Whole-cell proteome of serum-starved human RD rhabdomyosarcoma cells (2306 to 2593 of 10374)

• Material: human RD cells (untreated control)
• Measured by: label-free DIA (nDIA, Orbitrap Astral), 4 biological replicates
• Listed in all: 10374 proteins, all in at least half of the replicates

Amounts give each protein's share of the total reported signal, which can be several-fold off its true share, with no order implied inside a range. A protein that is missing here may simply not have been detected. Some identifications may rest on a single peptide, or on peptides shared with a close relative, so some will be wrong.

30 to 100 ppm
• AACS
• AARSD1
• AATF
• ABHD14B
• ACAA1
• ACOT9
• ADPGK
• AFDN
• AGBL1
• AK3
• AK6
• AKR7L
• ALCAM
• ANK2
• ANKRD17
• ANPEP
• ARFGAP2
• ARRB1
• ATAD1
• ATG4B
• ATP13A1
• ATP2B3
• ATP2B4
• ATP6AP1
• ATP6V1G2
• ATP6V1H
• AUP1
• BABAM2
• BEND7
• BET1
• BID
• BPNT2
• CD2BP2
• CD59
• CDC34
• CDK11B
• CDK9
• CFDP1
• CHAMP1
• CHMP5
• CLPB
• CLPTM1
• CLU
• CMAS
• CNOT2
• COA3
• COASY
• COL19A1
• COX6B1
• CWF19L1
• CYRIA
• DCK
• DCTN4
• DCXR
• DDX41
• DDX49
• DDX52
• DDX54
• DDX56
• DENR
• DHFR
• DPM3
• DUSP12
• DYNC2H1
• EDC3
• EEF1A2
• EIPR1
• EXOSC10
• EXOSC2
• EXOSC5
• EXOSC6
• EYA3
• FAHD1
• FAHD2A
• FANCI
• FASTKD2
• FHOD1
• FKBP8
• FLAD1
• FNDC3A
• FOXK1
• GALNT1
• GATAD2A
• GFPT2
• GINS2
• GIPC1
• GMPPA
• GPC1
• GPX4
• GSTM2
• GTF3C3
• GTF3C4
• HECTD1
• HECTD4
• HPDL
• IGBP1
• ITGA6
• ITPRID2
• KEAP1
• KIF2C
• KIFC1
• KLC4
• KRT1
• KRT14
• LDAH
• LEO1
• LMAN2L
• LRWD1
• LSM14B
• LYAR
• LYPLA2
• M6PR
• MAN2B1
• MAVS
• MCCC2
• ME1
• MED20
• METTL13
• MFF
• MMP14
• MMUT
• MPHOSPH10
• MRPL13
• MRPL16
• MRPL18
• MRPL21
• MRPL23
• MRPL47
• MRPL53
• MRPS10
• MRPS22
• MRPS28
• MRPS31
• MSTO1
• MTA3
• MTCH1
• MVD
• MVK
• NAA20
• NACC1
• NCOA5
• NDC1
• NDUFB4
• NDUFS5
• NELFA
• NFS1
• NFYA
• NHLRC2
• NIT2
• NOB1
• NOC3L
• NOL6
• NOL9
• NPTN
• NSA2
• NSUN5
• NT5DC2
• NTPCR
• NUCB2
• NUP210
• NUP35
• NUP54
• NXF1
• ORC4
• PAF1
• PAM16
• PDIA5
• PDLIM1
• PDS5A
• PGM2
• PHLDB2
• PHOX2B
• PIGT
• PIR
• PITPNA
• PLCH1
• PLRG1
• POLD3
• POLR1A
• POLR2C
• PPCS
• PPIF
• PPIL1
• PPP1R18
• PPP4R1
• PPP4R3A
• PRKAA1
• PRKAG1
• PSMD10
• PTCD3
• PTDSS1
• PTK2
• PWP1
• PYCR2
• RAB34
• RAD50
• RAF1
• RALA
• RAP1A
• RAPH1
• RBFOX2
• RBM12B
• RBM17
• RBM38
• RHOT2
• RIC8A
• RIDA
• RNF2
• RP2
• RPIA
• RRAGD
• RRP1
• RRP7A
• RTN1
• SCYL2
• SEC16A
• SEC23B
• SEC62
• SEH1L
• SERPINB8
• SGCD
• SIGMAR1
• SLC16A3
• SLC25A10
• SLC27A4
• SLC30A7
• SLC38A2
• SMARCC2
• SMYD5
• SNAP29
• SNX17
• SNX27
• SPAG7
• SPART
• SPRYD4
• SQSTM1
• SRPRA
• STAG2
• STAT6
• STK10
• STK26
• STRIP1
• SUCLA2
• SUPT6H
• SYAP1
• SYMPK
• SYNGR2
• TAX1BP3
• TBCE
• TBL2
• TCEA2
• TEX10
• TFB1M
• TFG
• THBS3
• TK1
• TLE1
• TMED5
• TMEM126A
• TMEM214
• TMEM97
• TMX4
• TOMM5
• TP53
• TRAPPC5
• TRMT1
• TSPO
• TST
• TUBG1
• UBE2G1
• UBE2H
• UCHL5
• URB2
• USP4
• USP9X
• UTP14C
• UTP15
• UTP18
• VPS25
• VPS28
• WASH3P/WASH2P
• WBP2
• WDR11
• WDR26
• WNK1
• YME1L1
• ZFR
• ZPR1